SpdS (Spermidine synthase, isoform A) in Drosophila melanogaster

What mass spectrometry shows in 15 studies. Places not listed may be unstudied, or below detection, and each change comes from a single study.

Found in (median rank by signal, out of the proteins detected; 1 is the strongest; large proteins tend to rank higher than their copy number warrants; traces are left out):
  embryo | #140 of 1600 (1 study)
  larva | #820 of 5100 (2 studies, 740 to 910)
  prepupa | #1000 of 6900 (1 study)
  whole body | #880 of 4900 (2 studies, 660 to 1100)
  S2 cells | #670 of 1400 (1 study)
  S2 cells (Drosophila melanogaster with Cricket paralysis virus) | #670 of 1400 (1 study)
  flight muscle | #910 of 2200 (1 study)
  head | #1500 of 5300 (3 studies, 580 to 1900)
  S2R+ cells | #1700 of 4200 (1 study)
  testis | #2900 of 5700 (1 study)

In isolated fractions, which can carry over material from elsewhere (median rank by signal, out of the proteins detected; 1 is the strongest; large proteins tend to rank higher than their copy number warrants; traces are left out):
  L2-4 cells, cytoplasm | #440 of 3300 (1 study)
  L2-4 cells, membranes | #880 of 3900 (1 study)
  L2-4 cells, soluble nuclear extract | #1100 of 3800 (1 study)

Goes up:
  P. entomophila infection (16 h) vs uninfected [dissected guts of adult male Drosophila melanogaster]: 1.8-fold (n=5)
  P. entomophila infection (16 h) vs uninfected [dissected guts of adult female Drosophila melanogaster]: 2.8-fold (n=5)
  salm knockdown vs wild type [indirect flight muscles of adult Drosophila melanogaster]: 1.6-fold (n=2)

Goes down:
  POLγ exonuclease-deficient mtDNA mutator vs tamas wild-type control [fat body of third instar Drosophila melanogaster larvae]: 1.8-fold (n=4)
  POLγ exonuclease-deficient mtDNA mutator vs tamas wild-type control [whole third instar Drosophila melanogaster larvae]: 1.7-fold (n=4)

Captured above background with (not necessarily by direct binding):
  anti-BRP immunoprecipitation vs IgG control [immunoprecipitates from synaptosome preparations of adult Drosophila melanogaster heads]: 7.1-fold (n=4)

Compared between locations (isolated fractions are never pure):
  jump muscle vs flight muscle [Drosophila melanogaster]: 1.6-fold higher (n=2)